# CHLRE_07g335200v5 (Elongation factor Tu, chloroplastic) in Chlamydomonas reinhardtii

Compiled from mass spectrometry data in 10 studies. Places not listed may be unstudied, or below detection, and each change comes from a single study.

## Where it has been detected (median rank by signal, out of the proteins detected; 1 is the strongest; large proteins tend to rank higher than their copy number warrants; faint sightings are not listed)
- cultured cells	#1300 of 3100 (8 studies, middle half 670 to 1500)

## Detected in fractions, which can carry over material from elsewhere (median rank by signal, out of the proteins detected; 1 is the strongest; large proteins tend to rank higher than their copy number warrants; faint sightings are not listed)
- cilia	#200 of 1100 (1 study)

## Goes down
- very low CO2 (24 h) vs high CO2, in wild type [Chlamydomonas reinhardtii CC-4349 cells grown photoautotrophically]: 4.6x (n=6)
- very low CO2 (24 h) vs high CO2, in CP12 deletion mutant [Chlamydomonas reinhardtii CC-4349 cells grown photoautotrophically]: 4x (n=6)

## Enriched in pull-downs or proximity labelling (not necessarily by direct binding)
- uL5c-HA pull-down vs untagged control, both at 25 °C [anti-HA pull-downs of plastid ribosomes (uL5c-HA) from Chlamydomonas reinhardtii CC-1690 cells vs anti-HA pull-downs from Chlamydomonas reinhardtii CC-1690 cells without HA-tagged protein]: 16x (n=3)